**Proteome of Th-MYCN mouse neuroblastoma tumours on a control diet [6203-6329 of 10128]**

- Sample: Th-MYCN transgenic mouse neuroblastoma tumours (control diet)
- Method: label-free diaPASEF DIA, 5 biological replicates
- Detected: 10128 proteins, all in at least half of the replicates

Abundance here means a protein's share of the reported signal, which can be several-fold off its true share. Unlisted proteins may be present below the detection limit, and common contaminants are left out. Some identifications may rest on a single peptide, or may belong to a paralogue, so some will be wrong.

| rank | gene name | abundance (ppm) | detected in |
| --- | --- | --- | --- |
| 6203 | Uqcc3 | 7.4 | 5/5 |
| 6204 | Dcun1d4 | 7.4 | 5/5 |
| 6205 | Gps2 | 7.4 | 5/5 |
| 6206 | Zgpat | 7.4 | 5/5 |
| 6207 | Hgfac | 7.4 | 5/5 |
| 6208 | Mrpl33 | 7.4 | 5/5 |
| 6209 | Ndufaf7 | 7.4 | 5/5 |
| 6210 | Tlk1 | 7.4 | 5/5 |
| 6211 | Wipf1 | 7.4 | 5/5 |
| 6212 | Serpina3g | 7.4 | 5/5 |
| 6213 | Gmeb1 | 7.4 | 5/5 |
| 6214 | Pbx1 | 7.4 | 5/5 |
| 6215 | Lcn2 | 7.4 | 5/5 |
| 6216 | Ptgfrn | 7.4 | 5/5 |
| 6217 | Dlg3 | 7.4 | 5/5 |
| 6218 | Prr3 | 7.4 | 5/5 |
| 6219 | Nexn | 7.4 | 5/5 |
| 6220 | Ankrd50 | 7.4 | 5/5 |
| 6221 | Ddhd1 | 7.4 | 5/5 |
| 6222 | Sypl2 | 7.4 | 4/5 |
| 6223 | Orm2 | 7.4 | 5/5 |
| 6224 | Usp25 | 7.4 | 5/5 |
| 6225 | Brf1 | 7.3 | 5/5 |
| 6226 | Mboat7 | 7.3 | 5/5 |
| 6227 | Arap1 | 7.3 | 5/5 |
| 6228 | Rhd | 7.3 | 5/5 |
| 6229 | Dtl | 7.3 | 5/5 |
| 6230 | Igkv4-57 | 7.3 | 5/5 |
| 6231 | Gnptg | 7.3 | 5/5 |
| 6232 | Msantd2 | 7.3 | 5/5 |
| 6233 | Dalrd3 | 7.3 | 5/5 |
| 6234 | Gemin6 | 7.3 | 5/5 |
| 6235 | Arl14ep | 7.3 | 5/5 |
| 6236 | Wdr83 | 7.3 | 5/5 |
| 6237 | Znf143 | 7.3 | 5/5 |
| 6238 | Nxt1 | 7.3 | 5/5 |
| 6239 | Fmo2 | 7.3 | 5/5 |
| 6240 | Tgoln1 | 7.3 | 5/5 |
| 6241 | Cbx2 | 7.3 | 5/5 |
| 6242 | Gmnn | 7.3 | 5/5 |
| 6243 | Meis2 | 7.3 | 5/5 |
| 6244 | Cnnm3 | 7.3 | 5/5 |
| 6245 | Fyn | 7.3 | 5/5 |
| 6246 | Helb | 7.3 | 5/5 |
| 6247 | Alas1 | 7.3 | 5/5 |
| 6248 | Selenon | 7.3 | 5/5 |
| 6249 | Emcn | 7.3 | 5/5 |
| 6250 | Usp38 | 7.3 | 5/5 |
| 6251 | Znf629 | 7.3 | 5/5 |
| 6252 | Adgrl2 | 7.3 | 5/5 |
| 6253 | Trappc2 | 7.3 | 5/5 |
| 6254 | Pdcd2 | 7.2 | 5/5 |
| 6255 | Ogfod1 | 7.2 | 5/5 |
| 6256 | Ccnl2 | 7.2 | 5/5 |
| 6257 | Slc43a2 | 7.2 | 5/5 |
| 6258 | Ssx2ip | 7.2 | 4/5 |
| 6259 | Mrpl55 | 7.2 | 5/5 |
| 6260 | Ikbip | 7.2 | 5/5 |
| 6261 | Ighv3-5 | 7.2 | 5/5 |
| 6262 | Tssk3 | 7.2 | 5/5 |
| 6263 | Tatdn1 | 7.2 | 5/5 |
| 6264 | Stk11 | 7.2 | 5/5 |
| 6265 | Mycbp | 7.2 | 5/5 |
| 6266 | Tmub1 | 7.2 | 5/5 |
| 6267 | Tubgcp6 | 7.2 | 5/5 |
| 6268 | Isl1 | 7.2 | 5/5 |
| 6269 | Tubgcp5 | 7.2 | 5/5 |
| 6270 | Pias1 | 7.2 | 5/5 |
| 6271 | Ckap2 | 7.2 | 5/5 |
| 6272 | Rad54l2 | 7.2 | 5/5 |
| 6273 | Pnpla2 | 7.2 | 5/5 |
| 6274 | Brdt | 7.2 | 5/5 |
| 6275 | Zrsr2 | 7.2 | 5/5 |
| 6276 | Slc25a15 | 7.2 | 5/5 |
| 6277 | Khdc4 | 7.2 | 5/5 |
| 6278 | Pla2g7 | 7.2 | 5/5 |
| 6279 | Glcci1 | 7.2 | 5/5 |
| 6280 | Ccdc174 | 7.2 | 5/5 |
| 6281 | Smtn | 7.2 | 5/5 |
| 6282 | Cacnb1 | 7.2 | 5/5 |
| 6283 | Wwp2 | 7.2 | 5/5 |
| 6284 | Inpp4a | 7.2 | 5/5 |
| 6285 | Fut11 | 7.2 | 5/5 |
| 6286 | Wdtc1 | 7.2 | 5/5 |
| 6287 | Mtf2 | 7.2 | 5/5 |
| 6288 | Ift70a1 | 7.1 | 5/5 |
| 6289 | Rap1gap2 | 7.1 | 5/5 |
| 6290 | E2f4 | 7.1 | 5/5 |
| 6291 | Rnf220 | 7.1 | 5/5 |
| 6292 | Atp9a | 7.1 | 5/5 |
| 6293 | Txnip | 7.1 | 5/5 |
| 6294 | Elmo1 | 7.1 | 5/5 |
| 6295 | Fam204a | 7.1 | 5/5 |
| 6296 | Lrch4 | 7.1 | 5/5 |
| 6297 | Phka2 | 7.1 | 5/5 |
| 6298 | Zbtb10 | 7.1 | 5/5 |
| 6299 | Rad17 | 7.1 | 5/5 |
| 6300 | Pir | 7.1 | 5/5 |
| 6301 | Man2b2 | 7.1 | 5/5 |
| 6302 | Bap1 | 7.1 | 5/5 |
| 6303 | Ndufab1 | 7.1 | 5/5 |
| 6304 | Pknox1 | 7.1 | 5/5 |
| 6305 | Ckap2l | 7.1 | 5/5 |
| 6306 | Rps6kc1 | 7.1 | 5/5 |
| 6307 | Rogdi | 7.1 | 5/5 |
| 6308 | Chmp6 | 7.1 | 5/5 |
| 6309 | Bet1 | 7.1 | 5/5 |
| 6310 | Cant1 | 7.1 | 5/5 |
| 6311 | Cry2 | 7.1 | 5/5 |
| 6312 | Tpk1 | 7.1 | 5/5 |
| 6313 | Exosc1 | 7.1 | 5/5 |
| 6314 | Cnot6l | 7.1 | 5/5 |
| 6315 | Kif3c | 7.1 | 5/5 |
| 6316 | Epn1 | 7.1 | 5/5 |
| 6317 | Steap4 | 7 | 5/5 |
| 6318 | Bclaf3 | 7 | 5/5 |
| 6319 | Bcor | 7 | 5/5 |
| 6320 | Senp7 | 7 | 5/5 |
| 6321 | Pigg | 7 | 5/5 |
| 6322 | Fhip1b | 7 | 5/5 |
| 6323 | Polr3e | 7 | 5/5 |
| 6324 | Pitpnm1 | 7 | 5/5 |
| 6325 | Vamp3 | 7 | 5/5 |
| 6326 | Zscan21 | 7 | 5/5 |
| 6327 | Mrpl54 | 7 | 5/5 |
| 6328 | Znf24 | 7 | 5/5 |
| 6329 | Fam83d | 7 | 5/5 |